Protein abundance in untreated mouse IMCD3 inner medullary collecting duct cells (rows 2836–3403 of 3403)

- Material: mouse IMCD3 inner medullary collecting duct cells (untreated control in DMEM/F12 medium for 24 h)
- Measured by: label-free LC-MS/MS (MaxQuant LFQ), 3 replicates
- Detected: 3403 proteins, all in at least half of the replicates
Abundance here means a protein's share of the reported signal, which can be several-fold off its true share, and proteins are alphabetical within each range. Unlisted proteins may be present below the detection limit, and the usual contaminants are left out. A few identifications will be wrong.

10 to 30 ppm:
- Aak1 AP2-associated protein kinase 1
- Abcb11 Bile salt export pump
- Abcf3 ATP-binding cassette sub-family F member 3
- ABRAXAS1 BRCA1-A complex subunit Abraxas 1
- Acap2 Arf-GAP with coiled-coil, ANK repeat and PH domain-containing protein 2
- Acss3 Acyl-CoA synthetase short-chain family member 3, mitochondrial
- Adprh ADP-ribosylhydrolase ARH1
- Aen Apoptosis-enhancing nuclease
- Afap1l1 Actin filament-associated protein 1-like 1
- Afg2b ATPase family gene 2 protein homolog B
- Aldob Fructose-bisphosphate aldolase B
- Als2 Alsin
- Ampd3 AMP deaminase 3
- Ap1m2 AP-1 complex subunit mu-2
- Ap5m1 AP-5 complex subunit mu-1
- Apc Adenomatous polyposis coli protein
- Aptx Aprataxin
- Araf Serine/threonine-protein kinase A-Raf
- Arfgap2 ADP-ribosylation factor GTPase-activating protein 2
- Arfip2 Arfaptin-2
- Arhgap17 Rho GTPase-activating protein 17
- Arhgap24 Rho GTPase-activating protein 24
- Asap1 Arf-GAP with SH3 domain, ANK repeat and PH domain-containing protein 1
- Ass1 Argininosuccinate synthase
- Atf2 Cyclic AMP-dependent transcription factor ATF-2
- Atf6 Cyclic AMP-dependent transcription factor ATF-6 alpha
- Atg3 Ubiquitin-like-conjugating enzyme ATG3
- Atg4b Cysteine protease ATG4B
- Atg5 Autophagy protein 5
- Atxn3 Ataxin-3
- Bace1 Beta-secretase 1
- Bap1 Ubiquitin carboxyl-terminal hydrolase BAP1
- Bcl10 B-cell lymphoma/leukemia 10
- Bcr Breakpoint cluster region protein
- Birc5 Baculoviral IAP repeat-containing protein 5
- Bmpr1a Bone morphogenetic protein receptor type-1A
- C4 Complement C4
- Ca1 Carbonic anhydrase 1
- Ca3 Carbonic anhydrase 3
- Cacnb3 Voltage-dependent L-type calcium channel subunit beta-3
- Cacul1 CDK2-associated and cullin domain-containing protein 1
- Cbx7 Chromobox protein homolog 7
- Ccdc93 Coiled-coil domain-containing protein 93
- Ccnb1 G2/mitotic-specific cyclin-B1
- Ccnh Cyclin-H
- Ccnl1 Cyclin-L1
- Ccnq Cyclin-Q
- Cd1d Antigen-presenting glycoprotein CD1d
- Cdc123 Translation initiation factor eIF2 assembly protein
- Cdc42bpa Serine/threonine-protein kinase MRCK alpha
- Cdca3 Cell division cycle-associated protein 3
- Cdk18 Cyclin-dependent kinase 18
- Cdkn2aipnl CDKN2AIP N-terminal-like protein
- Cdv3 Protein CDV3 homolog
- Cenpi Centromere protein I
- Cep63 Centrosomal protein of 63 kDa
- Cep83 Centrosomal protein of 83 kDa
- Chkb Choline/ethanolamine kinase
- Ciao1 Probable cytosolic iron-sulfur protein assembly protein CIAO1
- Ciapin1 Anamorsin
- Ckmt1 Creatine kinase U-type, mitochondrial
- Clasrp CLK4-associating serine/arginine rich protein
- Clcn2 Chloride channel protein 2
- Clcn7 H(+)/Cl(-) exchange transporter 7
- Clic5 Chloride intracellular channel protein 5
- Clip2 CAP-Gly domain-containing linker protein 2
- Cluap1 Clusterin-associated protein 1
- Cnot10 CCR4-NOT transcription complex subunit 10
- Cnot11 CCR4-NOT transcription complex subunit 11
- Cntnap1 Contactin-associated protein 1
- Cpt1c Palmitoyl thioesterase CPT1C
- Csnk1g1 Casein kinase I isoform gamma-1
- Cyb5d2 Neuferricin
- Cyp4f5 Cytochrome P450 4F5
- Dagla Diacylglycerol lipase-alpha
- Daglb Diacylglycerol lipase-beta
- Dcun1d3 DCN1-like protein 3
- Deaf1 Deformed epidermal autoregulatory factor 1 homolog
- Dennd11 DENN domain-containing protein 11
- Dgat1 Diacylglycerol O-acyltransferase 1
- Diaph3 Protein diaphanous homolog 3
- Dipk1b Divergent protein kinase domain 1B
- Dlg3 Disks large homolog 3
- Dock9 Dedicator of cytokinesis protein 9
- Dohh Deoxyhypusine hydroxylase
- Egr1 Early growth response protein 1
- Eif1ad Probable RNA-binding protein EIF1AD
- Eif2b1 Translation initiation factor eIF2B subunit alpha
- Eif2b4 Translation initiation factor eIF2B subunit delta
- Eif2b5 Translation initiation factor eIF2B subunit epsilon
- Eif2s3y Eukaryotic translation initiation factor 2 subunit 3, Y-linked
- Elmo3 Engulfment and cell motility protein 3
- Elovl6 Very long chain fatty acid elongase 6
- Emb Embigin
- Entpd2 Ectonucleoside triphosphate diphosphohydrolase 2
- Epha7 Ephrin type-A receptor 7
- Exoc5 Exocyst complex component 5
- Exoc6 Exocyst complex component 6
- Faf1 FAS-associated factor 1
- Faim Fas apoptotic inhibitory molecule 1
- Fam89b Leucine repeat adapter protein 25
- Fastkd3 FAST kinase domain-containing protein 3, mitochondrial
- Fbxw8 F-box/WD repeat-containing protein 8
- Fem1b Protein fem-1 homolog B
- Flcn Folliculin
- Fntb Protein farnesyltransferase subunit beta
- Fosl1 Fos-related antigen 1
- Fosl2 Fos-related antigen 2
- Fsaf1 40S small subunit processome assembly factor 1
- Fst Follistatin
- Fto Alpha-ketoglutarate-dependent dioxygenase FTO
- Fut10 GDP-fucose protein O-fucosyltransferase 3
- Fyn Tyrosine-protein kinase Fyn
- Gask1b Golgi-associated kinase 1B
- Ggta1 N-acetyllactosaminide alpha-1,3-galactosyltransferase
- Git2 ARF GTPase-activating protein GIT2
- Glul Glutamine synthetase
- Gmpr GMP reductase 1
- Gnl1 Guanine nucleotide-binding protein-like 1
- Gon4l GON-4-like protein
- Gramd1a Protein Aster-A
- Grtp1 Growth hormone-regulated TBC protein 1
- Gss Glutathione synthetase
- Heatr6 HEAT repeat-containing protein 6
- Hivep2 Human immunodeficiency virus type I enhancer-binding protein 2 homolog
- Hmbs Porphobilinogen deaminase
- Homer1 Homer protein homolog 1
- Hoxd9 Homeobox protein Hox-D9
- Hpdl 4-hydroxyphenylpyruvate dioxygenase-like protein
- Hspbap1 HSPB1-associated protein 1
- Ifrd1 Interferon-related developmental regulator 1
- Ift172 Intraflagellar transport protein 172 homolog
- Ift56 Intraflagellar transport protein 56
- Ikbkb Inhibitor of nuclear factor kappa-B kinase subunit beta
- Il1r1 Interleukin-1 receptor type 1
- Impa2 Inositol monophosphatase 2
- Iqsec1 IQ motif and SEC7 domain-containing protein 1
- Jag1 Protein jagged-1
- Jun Transcription factor Jun
- Kat8 Histone acetyltransferase KAT8
- Katna1 Katanin p60 ATPase-containing subunit A1
- Kcnj16 Inward rectifier potassium channel 16
- Kdelr2 ER lumen protein-retaining receptor 2
- Kdm3a Lysine-specific demethylase 3A
- Klc3 Kinesin light chain 3
- Klf10 Krueppel-like factor 10
- Klhl20 Kelch-like protein 20
- Lrrfip1 Leucine-rich repeat flightless-interacting protein 1
- Macrod1 ADP-ribose glycohydrolase MACROD1
- Maged1 Melanoma-associated antigen D1
- Map4 Microtubule-associated protein 4
- Mapk13 Mitogen-activated protein kinase 13
- Mapk8ip3 C-Jun-amino-terminal kinase-interacting protein 3
- Mapk9 Mitogen-activated protein kinase 9
- Mcf2l Guanine nucleotide exchange factor DBS
- Mcts1 Malignant T-cell-amplified sequence 1
- Megf8 Multiple epidermal growth factor-like domains protein 8
- Mest Mesoderm-specific transcript homolog protein
- Mgat5 Alpha-1,6-mannosylglycoprotein 6-beta-N-acetylglucosaminyltransferase A
- Mical2 [F-actin]-monooxygenase MICAL2
- Mitd1 MIT domain-containing protein 1
- Mkln1 Muskelin
- Mpg DNA-3-methyladenine glycosylase
- Mras Ras-related protein M-Ras
- Msln Mesothelin
- Mterf2 Transcription termination factor 2, mitochondrial
- Mtmr12 Myotubularin-related protein 12
- Mtmr3 Phosphatidylinositol-3,5-bisphosphate 3-phosphatase MTMR3
- Mtrf1l Peptide chain release factor 1-like, mitochondrial
- Mxra8 Matrix remodeling-associated protein 8
- Myd88 Myeloid differentiation primary response protein MyD88
- Naa35 N-alpha-acetyltransferase 35, NatC auxiliary subunit
- Nacc2 Nucleus accumbens-associated protein 2
- Napepld N-acyl-phosphatidylethanolamine-hydrolyzing phospholipase D
- Ndel1 Nuclear distribution protein nudE-like 1
- Ndfip1 NEDD4 family-interacting protein 1
- Ndrg3 Protein NDRG3
- Nemp2 Nuclear envelope integral membrane protein 2
- Neo1 Neogenin
- Nfatc2ip NFATC2-interacting protein
- Nme7 Nucleoside diphosphate kinase homolog 7
- Notch1 Neurogenic locus notch homolog protein 1
- Nox4 NADPH oxidase 4
- Nr2c2 Nuclear receptor subfamily 2 group C member 2
- Nsrp1 Nuclear speckle splicing regulatory protein 1
- Nubp2 Cytosolic Fe-S cluster assembly factor NUBP2
- Nucks1 Nuclear ubiquitous casein and cyclin-dependent kinase substrate 1
- Nudt1 Oxidized purine nucleoside triphosphate hydrolase
- Nudt3 Diphosphoinositol polyphosphate phosphohydrolase 1
- Oma1 Metalloendopeptidase OMA1, mitochondrial
- Osgep tRNA N6-adenosine threonylcarbamoyltransferase
- Osgepl1 tRNA N6-adenosine threonylcarbamoyltransferase, mitochondrial
- Pan2 PAN2-PAN3 deadenylation complex catalytic subunit Pan2
- Parg Poly(ADP-ribose) glycohydrolase
- Pcgf1 Polycomb group RING finger protein 1
- Pcgf6 Polycomb group RING finger protein 6
- Pcyt1a Choline-phosphate cytidylyltransferase A
- Pcyt2 Ethanolamine-phosphate cytidylyltransferase
- Pde4dip Myomegalin
- Pdpk1 3-phosphoinositide-dependent protein kinase 1
- Pdxk Pyridoxal kinase
- Pelo Protein pelota homolog
- Pex19 Peroxisomal biogenesis factor 19
- Pfkfb2 6-phosphofructo-2-kinase/fructose-2,6-bisphosphatase 2
- Pfkm ATP-dependent 6-phosphofructokinase, muscle type
- Pfkp ATP-dependent 6-phosphofructokinase, platelet type
- Phaf1 Phagosome assembly factor 1
- Phldb1 Pleckstrin homology-like domain family B member 1
- Pigm GPI alpha-1,4-mannosyltransferase I, catalytic subunit
- Pik3ca Phosphatidylinositol 4,5-bisphosphate 3-kinase catalytic subunit alpha isoform
- Pik3r2 Phosphatidylinositol 3-kinase regulatory subunit beta
- Pip4k2a Phosphatidylinositol 5-phosphate 4-kinase type-2 alpha
- Pitpnm1 Membrane-associated phosphatidylinositol transfer protein 1
- Plcb1 1-phosphatidylinositol 4,5-bisphosphate phosphodiesterase beta-1
- Plcd1 1-phosphatidylinositol 4,5-bisphosphate phosphodiesterase delta-1
- Pld1 Phospholipase D1
- Plekhf1 Pleckstrin homology domain-containing family F member 1
- Pnpo Pyridoxine-5'-phosphate oxidase
- Polr3c DNA-directed RNA polymerase III subunit RPC3
- Pou2f1 POU domain, class 2, transcription factor 1
- Ppfia3 Liprin-alpha-3
- Ppm1b Protein phosphatase 1B
- Ppm1k Protein phosphatase Mn(2+)-dependent 1K
- Ppp4c Serine/threonine-protein phosphatase 4 catalytic subunit
- Prkci Protein kinase C iota type
- Prkd2 Serine/threonine-protein kinase D2
- Prmt3 Protein arginine N-methyltransferase 3
- Prnp Major prion protein
- Prrc2a Protein PRRC2A
- Prss23 Serine protease 23
- Ptp4a2 Protein tyrosine phosphatase type IVA 2
- Ptpn6 Tyrosine-protein phosphatase non-receptor type 6
- Ptpre Receptor-type tyrosine-protein phosphatase epsilon
- Rab3gap1 Rab3 GTPase-activating protein catalytic subunit
- Rabep1 Rab GTPase-binding effector protein 1
- Rabep2 Rab GTPase-binding effector protein 2
- Ralbp1 RalA-binding protein 1
- Rasa2 Ras GTPase-activating protein 2
- Rasa3 Ras GTPase-activating protein 3
- Rbm24 RNA-binding protein 24
- Rcor2 REST corepressor 2
- Recql5 ATP-dependent DNA helicase Q5
- Retreg1 Reticulophagy regulator 1
- Retsat All-trans-retinol 13,14-reductase
- Rgs12 Regulator of G-protein signaling 12
- Rgs19 Regulator of G-protein signaling 19
- Rhoq Rho-related GTP-binding protein RhoQ
- Ripor1 Rho family-interacting cell polarization regulator 1
- Rnaseh2a Ribonuclease H2 subunit A
- Rnf114 E3 ubiquitin-protein ligase RNF114
- Rnf168 E3 ubiquitin-protein ligase RNF168
- Rnpep Aminopeptidase B
- Rock1 Rho-associated protein kinase 1
- Rogdi Protein rogdi homolog
- Rsrc2 Arginine/serine-rich coiled-coil protein 2
- Rsrp1 Arginine/serine-rich protein 1
- S100g Protein S100-G
- Sarg Specifically androgen-regulated gene protein
- Scrn2 Secernin-2
- Sdc1 Syndecan-1
- Senp2 Sentrin-specific protease 2
- Serpina10 Protein Z-dependent protease inhibitor
- Sh2d4a SH2 domain-containing protein 4A
- Shank2 SH3 and multiple ankyrin repeat domains protein 2
- Ska2 SKA complex subunit 2
- Slc16a3 Monocarboxylate transporter 4
- Slc17a5 Sialin
- Slc20a1 Sodium-dependent phosphate transporter 1
- Slc22a23 Solute carrier family 22 member 23
- Slc22a5 Organic cation/carnitine transporter 2
- Slc23a2 Solute carrier family 23 member 2
- Slc25a29 Mitochondrial basic amino acids transporter
- Slc25a42 Mitochondrial coenzyme A transporter SLC25A42
- Slc5a6 Sodium-dependent multivitamin transporter
- Slc6a9 Sodium- and chloride-dependent glycine transporter 1
- Smagp Small cell adhesion glycoprotein
- Smo Protein smoothened
- Snap29 Synaptosomal-associated protein 29
- Snrnp35 U11/U12 small nuclear ribonucleoprotein 35 kDa protein
- Spast Spastin
- Spdl1 Protein Spindly
- Spice1 Spindle and centriole-associated protein 1
- Srgap2 SLIT-ROBO Rho GTPase-activating protein 2
- Ssh3 Protein phosphatase Slingshot homolog 3
- Ssx2ip Afadin- and alpha-actinin-binding protein
- St3gal4 CMP-N-acetylneuraminate-beta-galactosamide-alpha-2,3-sialyltransferase 4
- Ston2 Stonin-2
- Synj1 Synaptojanin-1
- Syt12 Synaptotagmin-12
- Taf1c TATA box-binding protein-associated factor, RNA polymerase I, subunit C
- Taok3 Serine/threonine-protein kinase TAO3
- Tgfb2 Transforming growth factor beta-2 proprotein
- Tgfb3 Transforming growth factor beta-3 proprotein
- Tgfbr1 TGF-beta receptor type-1
- Tgs1 Trimethylguanosine synthase
- Thap4 Peroxynitrite isomerase THAP4
- Timmdc1 Complex I assembly factor TIMMDC1, mitochondrial
- Timp2 Metalloproteinase inhibitor 2
- Tmed3 Transmembrane emp24 domain-containing protein 3
- Tmem147 BOS complex subunit TMEM147
- Tmem176a Transmembrane protein 176A
- Tnk2 Activated CDC42 kinase 1
- Tomm40l Mitochondrial import receptor subunit TOM40B
- Tonsl Tonsoku-like protein
- Trappc2b Trafficking protein particle complex subunit 2B
- Trappc2l Trafficking protein particle complex subunit 2-like protein
- Trim35 E3 ubiquitin-protein ligase TRIM35
- Trim46 Tripartite motif-containing protein 46
- Trmt10a tRNA methyltransferase 10 homolog A
- Trmt1l tRNA (guanine(27)-N(2))-dimethyltransferase
- Trub1 Pseudouridylate synthase TRUB1
- Ttc5 Tetratricopeptide repeat protein 5
- Tyro3 Tyrosine-protein kinase receptor TYRO3
- Ubap1 Ubiquitin-associated protein 1
- Ube2g1 Ubiquitin-conjugating enzyme E2 G1
- Ubn2 Ubinuclein-2
- Ubr5 E3 ubiquitin-protein ligase UBR5
- Unc13d Protein unc-13 homolog D
- Uox Uricase
- Usp30 Ubiquitin carboxyl-terminal hydrolase 30
- Veph1 Ventricular zone-expressed PH domain-containing protein homolog 1
- Vps35l VPS35 endosomal protein-sorting factor-like
- Vps50 Syndetin
- Wdr7 WD repeat-containing protein 7
- Wdr81 WD repeat-containing protein 81
- Wipi2 WD repeat domain phosphoinositide-interacting protein 2
- Wrap53 Telomerase Cajal body protein 1
- Yap1 Transcriptional coactivator YAP1
- Yju2b Probable splicing factor YJU2B
- Zbtb10 Zinc finger and BTB domain-containing protein 10
- Zbtb38 Zinc finger and BTB domain-containing protein 38
- Zdhhc3 Palmitoyltransferase ZDHHC3
- Zdhhc5 Palmitoyltransferase ZDHHC5
- Zdhhc7 Palmitoyltransferase ZDHHC7
- Znf24 Zinc finger protein 24
- Znf574 Zinc finger protein 574
- Zng1 Zinc-regulated GTPase metalloprotein activator 1
- Zwint Outer kinetochore KNL1 complex subunit ZWINT

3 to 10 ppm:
- Abat 4-aminobutyrate aminotransferase, mitochondrial
- Abca5 Cholesterol transporter ABCA5
- Abca7 ATP-binding cassette sub-family A member 7
- Abhd18 Protein ABHD18
- Abr Active breakpoint cluster region-related protein
- Acy1a Aminoacylase-1A
- Ajuba LIM domain-containing protein ajuba
- Akap1 A-kinase anchor protein 1, mitochondrial
- Amotl2 Angiomotin-like protein 2
- Ankzf1 tRNA endonuclease ANKZF1
- Anpep Aminopeptidase N
- Anxa8 Annexin A8
- Ap4m1 AP-4 complex subunit mu-1
- Aqp1 Aquaporin-1
- Armc5 Armadillo repeat-containing protein 5
- Arpp19 cAMP-regulated phosphoprotein 19
- Arrb1 Beta-arrestin-1
- Arrb2 Beta-arrestin-2
- Atg7 Ubiquitin-like modifier-activating enzyme ATG7
- Bbc3 Bcl-2-binding component 3
- Becn1 Beclin-1
- Bhlhe40 Class E basic helix-loop-helix protein 40
- Bid BH3-interacting domain death agonist
- Bmp3 Bone morphogenetic protein 3
- Brca2 Breast cancer type 2 susceptibility protein homolog
- Brcc3 Lys-63-specific deubiquitinase BRCC36
- Brox BRO1 domain-containing protein BROX
- Camsap1 Calmodulin-regulated spectrin-associated protein 1
- Camsap2 Calmodulin-regulated spectrin-associated protein 2
- Carm1 Histone-arginine methyltransferase CARM1
- Cblb E3 ubiquitin-protein ligase CBL-B
- Cby1 Protein chibby homolog 1
- Cdc26 Anaphase-promoting complex subunit CDC26
- Cep95 Centrosomal protein of 95 kDa
- Chek1 Serine/threonine-protein kinase Chk1
- Chka Choline kinase alpha
- Chordc1 Cysteine and histidine-rich domain-containing protein 1
- Chst7 Carbohydrate sulfotransferase 7
- Cldn1 Claudin-1
- Cox6a1 Cytochrome c oxidase subunit 6A1, mitochondrial
- Cpped1 Serine/threonine-protein phosphatase CPPED1
- Crip2 Cysteine-rich protein 2
- Ctnnd2 Catenin delta-2
- Cxxc5 CXXC-type zinc finger protein 5
- Ddx59 Probable ATP-dependent RNA helicase DDX59
- Derpc Decreased expression in renal and prostate cancer protein
- Dhps Deoxyhypusine synthase
- Dmd Dystrophin
- Dnajc25 DnaJ homolog subfamily C member 25
- Dpf1 Zinc finger protein neuro-d4
- Dpy19l1 Protein C-mannosyl-transferase DPY19L1
- Dync2li1 Cytoplasmic dynein 2 light intermediate chain 1
- Eepd1 Endonuclease/exonuclease/phosphatase family domain-containing protein 1
- Efnb1 Ephrin-B1
- Eif4ebp1 Eukaryotic translation initiation factor 4E-binding protein 1
- Eloa Elongin-A
- Eml2 Echinoderm microtubule-associated protein-like 2
- Ensa Alpha-endosulfine
- Fam107b Protein FAM107B
- Fancc Fanconi anemia group C protein homolog
- Fbxo3 F-box only protein 3
- Fbxo30 F-box only protein 30
- Fbxo7 F-box only protein 7
- Fez2 Fasciculation and elongation protein zeta-2
- Fhip1b FHF complex subunit HOOK-interacting protein 1B
- Fnbp1 Formin-binding protein 1
- Fos Protein c-Fos
- Fosb Protein FosB
- Foxm1 Forkhead box protein M1
- Fra10ac1 Protein FRA10AC1 homolog
- Gale UDP-glucose 4-epimerase
- Gja1 Gap junction alpha-1 protein
- Glrx2 Glutaredoxin-2, mitochondrial
- Gmeb2 Glucocorticoid modulatory element-binding protein 2
- Gmppa Mannose-1-phosphate guanylyltransferase regulatory subunit alpha
- Gnai1 Guanine nucleotide-binding protein G(i) subunit alpha-1
- Gnaz Guanine nucleotide-binding protein G(z) subunit alpha
- Gpx3 Glutathione peroxidase 3
- Grb10 Growth factor receptor-bound protein 10
- Gripap1 GRIP1-associated protein 1
- Gys1 Glycogen [starch] synthase, muscle
- H2bc1 Histone H2B type 1-A
- Hexim1 Protein HEXIM1
- Hgh1 Protein HGH1 homolog
- Htt Huntingtin
- Ift46 Intraflagellar transport protein 46 homolog
- Ip6k1 Inositol hexakisphosphate kinase 1
- Ipo13 Importin-13
- Irs1 Insulin receptor substrate 1
- Jmjd6 Bifunctional arginine demethylase and lysyl-hydroxylase JMJD6
- Keap1 Kelch-like ECH-associated protein 1
- Khk Ketohexokinase
- Kif15 Kinesin-like protein KIF15
- Klc4 Kinesin light chain 4
- Klhl12 Kelch-like protein 12
- Kremen1 Kremen protein 1
- Ldlrap1 Low density lipoprotein receptor adapter protein 1
- Lrrc14 Leucine-rich repeat-containing protein 14
- Lta Lymphotoxin-alpha
- Lysmd3 LysM and putative peptidoglycan-binding domain-containing protein 3
- Lzic Protein LZIC
- Lzts3 Leucine zipper putative tumor suppressor 3
- Mad2l2 Mitotic spindle assembly checkpoint protein MAD2B
- Map1a Microtubule-associated protein 1A
- Map2k7 Dual specificity mitogen-activated protein kinase kinase 7
- Map3k1 Mitogen-activated protein kinase kinase kinase 1
- Map3k7 Mitogen-activated protein kinase kinase kinase 7
- Mapk7 Mitogen-activated protein kinase 7
- Mbp Myelin basic protein
- Mef2a Myocyte-specific enhancer factor 2A
- Mknk2 MAP kinase-interacting serine/threonine-protein kinase 2
- Mpi Mannose-6-phosphate isomerase
- Mri1 Methylthioribose-1-phosphate isomerase
- Msantd4 Myb/SANT-like DNA-binding domain-containing protein 4
- Nbn Nibrin
- Ncdn Neurochondrin
- Nfil3 Nuclear factor interleukin-3-regulated protein
- Ninj1 Ninjurin-1
- Nlgn2 Neuroligin-2
- Nlk Serine/threonine-protein kinase NLK
- Noct Nocturnin
- Nptxr Neuronal pentraxin receptor
- Nrp2 Neuropilin-2
- Ntn1 Netrin-1
- Nuak2 NUAK family SNF1-like kinase 2
- Nuf2 Kinetochore protein Nuf2
- Oaf Out at first protein homolog
- Pafah2 Platelet-activating factor acetylhydrolase 2, cytoplasmic
- Pdcd2 Programmed cell death protein 2
- Phlda3 Pleckstrin homology-like domain family A member 3
- Phyhipl Phytanoyl-CoA hydroxylase-interacting protein-like
- Pick1 PRKCA-binding protein
- Pitx3 Pituitary homeobox 3
- Plcg1 1-phosphatidylinositol 4,5-bisphosphate phosphodiesterase gamma-1
- Plcg2 1-phosphatidylinositol 4,5-bisphosphate phosphodiesterase gamma-2
- Plpp2 Phospholipid phosphatase 2
- Pnpla2 Patatin-like phospholipase domain-containing protein 2
- Poc5 Centrosomal protein POC5
- Polr1h DNA-directed RNA polymerase I subunit RPA12
- Ppm1f Protein phosphatase 1F
- Ppp1r2 Protein phosphatase inhibitor 2
- Ppp3r1 Calcineurin subunit B type 1
- Prkab2 5'-AMP-activated protein kinase subunit beta-2
- Prkaca cAMP-dependent protein kinase catalytic subunit alpha
- Pxk PX domain-containing protein kinase-like protein
- Pxmp4 Peroxisomal membrane protein 4
- Q505I4 UPF0235 protein C15orf40 homolog
- Ralgapa1 Ral GTPase-activating protein subunit alpha-1
- Ralgapb Ral GTPase-activating protein subunit beta
- Rapgef2 Rap guanine nucleotide exchange factor 2
- Rapgef3 Rap guanine nucleotide exchange factor 3
- Rcn3 Reticulocalbin-3
- Rgn Regucalcin
- Rgs3 Regulator of G-protein signaling 3
- Rhbdd1 Rhomboid-related protein 4
- Rin1 Ras and Rab interactor 1
- Rnd3 Rho-related GTP-binding protein RhoE
- Rpap1 RNA polymerase II-associated protein 1
- Rplp1 Large ribosomal subunit protein P1
- Rufy3 Protein RUFY3
- S100a4 Protein S100-A4
- Sav1 Protein salvador homolog 1
- Scaf4 SR-related and CTD-associated factor 4
- Sdc2 Syndecan-2
- Selenos Selenoprotein S
- Sema4f Semaphorin-4F
- Sfmbt1 Scm-like with four MBT domains protein 1
- Sgce Epsilon-sarcoglycan
- Sgk3 Serine/threonine-protein kinase Sgk3
- Sh3glb2 Endophilin-B2
- Sh3rf1 E3 ubiquitin-protein ligase SH3RF1
- Simc1 SUMO-interacting motif-containing protein 1
- Sipa1l2 Signal-induced proliferation-associated 1-like protein 2
- Slc11a2 Natural resistance-associated macrophage protein 2
- Slc25a39 Mitochondrial glutathione transporter SLC25A39
- Snca Alpha-synuclein
- Snn Stannin
- Snx17 Sorting nexin-17
- Snx24 Sorting nexin-24
- Sp1 Transcription factor Sp1
- Spcs3 Signal peptidase complex subunit 3
- Sra1 Steroid receptor RNA activator 1
- St3gal3 CMP-N-acetylneuraminate-beta-1,4-galactoside alpha-2,3-sialyltransferase
- Stag3 Cohesin subunit SA-3
- Stat5a Signal transducer and activator of transcription 5A
- Stk10 Serine/threonine-protein kinase 10
- Stk11 Serine/threonine-protein kinase STK11
- Tbce Tubulin-specific chaperone E
- Tbcel Tubulin-specific chaperone cofactor E-like protein
- Tcf12 Transcription factor 12
- Tcf4 Transcription factor 4
- Tdp1 Tyrosyl-DNA phosphodiesterase 1
- Tef Thyrotroph embryonic factor
- Tfpt TCF3 fusion partner homolog
- Timp3 Metalloproteinase inhibitor 3
- Tmem248 Transmembrane protein 248
- Tmem39b Transmembrane protein 39B
- Tnfaip1 BTB/POZ domain-containing adapter for CUL3-mediated RhoA degradation protein 2
- Traf3ip1 TRAF3-interacting protein 1
- Trak2 Trafficking kinesin-binding protein 2
- Trappc13 Trafficking protein particle complex subunit 13
- Trim13 E3 ubiquitin-protein ligase TRIM13
- Trim39 E3 ubiquitin-protein ligase TRIM39
- Trmt11 tRNA (guanine(10)-N(2))-methyltransferase TRMT11
- Trpa1 Transient receptor potential cation channel subfamily A member 1
- Tsc1 Hamartin
- Ttc3 E3 ubiquitin-protein ligase TTC3
- Unc13b Protein unc-13 homolog B
- Usp16 Ubiquitin carboxyl-terminal hydrolase 16
- Usp28 Ubiquitin carboxyl-terminal hydrolase 28
- Usp42 Ubiquitin carboxyl-terminal hydrolase 42
- Usp54 Ubiquitin carboxyl-terminal hydrolase 54
- Vps33b Vacuolar protein sorting-associated protein 33B
- Wdr45 WD repeat domain phosphoinositide-interacting protein 4
- Wdr83 WD repeat domain-containing protein 83
- Zcrb1 Zinc finger CCHC-type and RNA-binding motif-containing protein 1
- Zdhhc15 Palmitoyltransferase ZDHHC15
- Zftraf1 Zinc finger TRAF-type-containing protein 1
- Zmat3 Zinc finger matrin-type protein 3
- Znf260 Zinc finger protein 260
- Znf335 Zinc finger protein 335
- Znf354a Zinc finger protein 354A
- Znf354c Zinc finger protein 354C
- Znf513 Zinc finger protein 513
- Znf622 Cytoplasmic 60S subunit biogenesis factor ZNF622
- Znf652 Zinc finger protein 652

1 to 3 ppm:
- Ap5b1 AP-5 complex subunit beta-1
- Pdrg1 p53 and DNA damage-regulated protein 1
- Rab3b Ras-related protein Rab-3B
- Ubac1 Ubiquitin-associated domain-containing protein 1